# Mus musculus Lsp1 Lymphocyte-specific protein 1 (entries 1 to 152 of 305)

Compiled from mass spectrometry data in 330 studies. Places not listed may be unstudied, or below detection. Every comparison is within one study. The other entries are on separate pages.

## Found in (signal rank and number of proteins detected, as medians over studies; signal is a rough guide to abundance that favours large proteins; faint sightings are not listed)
peritoneal exudate cells	rank 47 of 4700 (1 study)
γδT17 cells	rank 58 of 6100 (1 study)
naive CD8+ T cells	rank 96 of 4700 (2 studies, 68 to 120)
spleen T cells	rank 87 of 3300 (1 study)
MutuDC cells	rank 130 of 6400 (1 study)
spleen B cells	rank 130 of 5900 (2 studies, 81 to 180)
splenic CD4+ T cells	rank 74 of 1700 (1 study)
bone marrow monocytes	rank 130 of 4100 (1 study)
thymus	rank 180 of 7800 (3 studies, 160 to 480)
bone marrow neutrophils	rank 140 of 4000 (3 studies, 75 to 320)
CD4+ T cells	rank 180 of 6100 (9 studies, middle half 140 to 280)
alveolar macrophages	rank 160 of 4000 (1 study)
bone marrow-derived dendritic cells	rank 130 of 2900 (2 studies, 64 to 200)
liver-recruited macrophages	rank 170 of 4600 (1 study)
naive CD4+ T cells	rank 160 of 3500 (4 studies, 120 to 300)
peritoneal macrophages	rank 230 of 6800 (1 study)
B cells	rank 230 of 6000 (3 studies, 88 to 540)
macrophages	rank 220 of 5500 (2 studies, 200 to 240)
spinal cord macrophages	rank 280 of 8400 (1 study)
Hoxb8-derived macrophages	rank 220 of 5100 (2 studies, 220 to 230)
lung neutrophils	rank 200 of 4000 (2 studies, 130 to 270)
kidney abscess (Mus musculus with Staphylococcus aureus)	rank 150 of 2100 (1 study)
J774A.1 cells	rank 250 of 5900 (1 study)
natural killer cells	rank 220 of 4600 (2 studies, 140 to 300)
activated B cells	rank 300 of 7800 (2 studies, 160 to 430)
blood basophils	rank 200 of 3700 (1 study)
induced regulatory T cells	rank 220 of 3800 (1 study)
blood myeloid cells	rank 280 of 6000 (1 study)
spleen	rank 290 of 6100 (13 studies, middle half 140 to 610)
BMA3.1A7 cells	rank 280 of 5500 (1 study)
monocytic MDSCs	rank 170 of 1900 (1 study)
CD8+ T cells	rank 330 of 6500 (15 studies, middle half 180 to 550)
T cells	rank 300 of 5100 (4 studies, 52 to 520)
marginal zone B cells	rank 310 of 4900 (1 study)
splenic marginal zone B cells	rank 310 of 4900 (1 study)
cytotoxic T cells	rank 360 of 6600 (5 studies, 200 to 450)
abscess interface (Mus musculus with Staphylococcus aureus)	rank 220 of 2200 (1 study)
activated splenocytes	rank 360 of 5000 (1 study)
bone marrow-derived macrophages	rank 340 of 4300 (12 studies, middle half 280 to 700)
myeloid-derived suppressor cells	rank 100 of 340 (1 study)
pre-B cells	rank 310 of 3000 (2 studies, 130 to 490)
hematopoietic stem cells	rank 230 of 1500 (3 studies, 180 to 1400)
bone marrow stromal cells	rank 170 of 800 (1 study)
bone marrow inflammatory monocytes	rank 520 of 6700 (1 study)
forearm bone	rank 520 of 6400 (1 study)
AML cells	rank 490 of 5600 (1 study)
pelvis	rank 520 of 6100 (1 study)
microglia	rank 530 of 6300 (7 studies, 170 to 830)
immortalized bone marrow-derived macrophages	rank 450 of 4400 (5 studies, 280 to 1100)
bone marrow pro/pre-B cells	rank 450 of 4200 (1 study)
peritoneal mast cells	rank 480 of 4700 (1 study)
bone marrow	rank 360 of 2600 (5 studies, 190 to 730)
bone marrow-derived macrophages (Mus musculus with Mycobacterium avium)	rank 330 of 2100 (1 study)
synovial fluid	rank 330 of 2000 (1 study)
lymph node T cells	rank 620 of 7000 (1 study)
intestinal dendritic cells	rank 180 of 580 (1 study)
PMJ2-R cells	rank 150 of 370 (1 study)
femur	rank 500 of 3700 (2 studies, 430 to 570)
bone marrow-derived dendritic cells (Mus musculus with Murine coronavirus)	rank 420 of 2600 (1 study)
activated CD4+ T cells	rank 620 of 4600 (2 studies, 480 to 750)
Th2 cells	rank 810 of 7200 (2 studies, 800 to 820)
immortalized macrophages	rank 600 of 3400 (2 studies, 360 to 830)
blood progenitor cells	rank 960 of 8300 (1 study)
splenic red pulp macrophages	rank 840 of 6400 (1 study)
T-cell blasts	rank 730 of 4100 (1 study)
dorsal root ganglion macrophages	rank 500 of 1900 (1 study)
fetal liver HSPCs	rank 740 of 3800 (1 study)
bone marrow myeloid cells	rank 210 of 300 (1 study)
lung	rank 910 of 5400 (20 studies, middle half 800 to 1500)
cultured microglia	rank 1100 of 7000 (1 study)
calvaria	rank 870 of 4600 (1 study)
activated T cells	rank 620 of 2300 (1 study)
sublingual gland	rank 840 of 3900 (1 study)
orthotopic ovarian tumor	rank 420 of 930 (1 study)
BV-2 cells	rank 1100 of 6000 (5 studies, 650 to 2500)
Hoxb8-derived neutrophils	rank 860 of 3900 (1 study)
RAW264.7 cells	rank 990 of 4900 (5 studies, 43 to 1100)
cochlea	rank 510 of 1300 (1 study)
saliva	rank 770 of 2700 (1 study)
kidney cortex	rank 660 of 1800 (1 study)
gonadal white adipocytes	rank 1400 of 7600 (1 study)
Th17 cells	rank 1100 of 4600 (2 studies, 620 to 1500)
aortic arch	rank 650 of 1700 (1 study)
cortical GFP-negative cells	rank 1000 of 3900 (2 studies, 850 to 1100)
lineage-negative bone marrow cells	rank 1100 of 4000 (1 study)
IMG microglial cells	rank 1500 of 7700 (2 studies, 1300 to 1700)
preosteoclasts	rank 1400 of 5600 (1 study)
mammary xenograft tumor (Homo sapiens with Mus musculus)	rank 1700 of 8100 (1 study)
subcutaneous white adipose tissue	rank 1600 of 6100 (3 studies, 920 to 3100)
muscle stem cells	rank 1700 of 6900 (1 study)
paw skin	rank 1800 of 6900 (2 studies, 1700 to 2000)
cecum	rank 1500 of 4200 (1 study)
ileum	rank 1800 of 6100 (1 study)
intestine	rank 2100 of 7600 (3 studies, 1800 to 2600)
lung tumor	rank 1800 of 5000 (2 studies, 1300 to 2300)
epididymal white adipose tissue	rank 1800 of 4800 (5 studies, 1100 to 2300)
pancreatic islets	rank 2000 of 5500 (3 studies, 780 to 3300)
diaphragm	rank 2200 of 6100 (1 study)
intestinal crypts	rank 1800 of 4100 (1 study)
osteoclasts	rank 1700 of 3400 (1 study)
gonadal adipose tissue	rank 2400 of 6400 (1 study)
hematopoietic progenitor cells	rank 2500 of 6600 (1 study)
large intestine	rank 2600 of 7300 (1 study)
colon	rank 2100 of 4800 (7 studies, 1300 to 4000)
pancreatic ductal adenocarcinoma xenograft (Homo sapiens with Mus musculus)	rank 1600 of 2800 (1 study)
leukemia stem cells	rank 2400 of 6100 (2 studies, 960 to 3900)
submandibular gland	rank 1900 of 3900 (1 study)
aorta	rank 2200 of 4800 (1 study)
adipose tissue	rank 2600 of 6500 (1 study)
spermatogonia	rank 2800 of 7300 (1 study)
MH22a cells	rank 2600 of 6300 (1 study)
sciatic nerve	rank 2700 of 6400 (5 studies, 1100 to 3300)
soleus muscle	rank 2000 of 3300 (2 studies, 1500 to 2400)
colon epithelial cells	rank 3000 of 7300 (2 studies, 2400 to 3500)
preMegE bone marrow progenitors	rank 2300 of 4200 (1 study)
tendon	rank 2200 of 3600 (1 study)
lung fibroblasts	rank 3100 of 7100 (1 study)
embryonic fibroblasts	rank 3000 of 6500 (7 studies, 1600 to 4100)
distal colon	rank 2900 of 6000 (1 study)
cortex	rank 3100 of 6700 (1 study)
visceral adipose tissue	rank 3100 of 6300 (2 studies, 2500 to 3600)
small intestine	rank 3000 of 6000 (2 studies, 1900 to 4100)
muscle	rank 2300 of 3500 (1 study)
forebrain	rank 3400 of 7600 (1 study)
neuroblastoma tumor	rank 3600 of 8200 (2 studies, 3200 to 4000)
podocytes	rank 2400 of 3500 (1 study)
skin	rank 3000 of 5500 (2 studies, 1000 to 5100)
proximal colon	rank 3200 of 5900 (1 study)
brain endothelial cells	rank 3300 of 6400 (2 studies, 3200 to 3400)
fibroblasts	rank 3800 of 7900 (1 study)
ovary	rank 3600 of 6900 (2 studies, 3300 to 3800)
heart	rank 3200 of 5500 (7 studies, 1400 to 3800)
right atrium	rank 3200 of 5500 (1 study)
brown adipose tissue	rank 3400 of 6000 (4 studies, 2500 to 4400)
liver	rank 3500 of 6200 (27 studies, middle half 2800 to 3900)
dorsal root ganglion	rank 4200 of 8800 (2 studies, 3900 to 4500)
kidney	rank 3700 of 6800 (9 studies, middle half 2700 to 4400)
subcutaneous adipose tissue	rank 3500 of 6200 (2 studies, 2300 to 4800)
right ventricle	rank 3200 of 5100 (1 study)
cardiac outflow tract	rank 3600 of 6200 (1 study)
stomach	rank 4000 of 7700 (3 studies, 3600 to 4900)
left ventricle	rank 3300 of 5100 (2 studies, 3100 to 3500)
skeletal muscle	rank 4000 of 7500 (2 studies, 3900 to 4100)
left atrium	rank 3500 of 5500 (1 study)
pancreatic epithelial cells	rank 3500 of 5400 (1 study)
cerebral cortex	rank 4100 of 6800 (1 study)
C2C12 cells	rank 4300 of 7200 (1 study)
pancreas	rank 4300 of 7400 (2 studies, 3900 to 4800)
retina	rank 4600 of 7700 (1 study)
glomeruli	rank 5400 of 9700 (1 study)
thoracic aorta	rank 4900 of 7900 (1 study)
brain	rank 5100 of 8800 (2 studies, 4500 to 5800)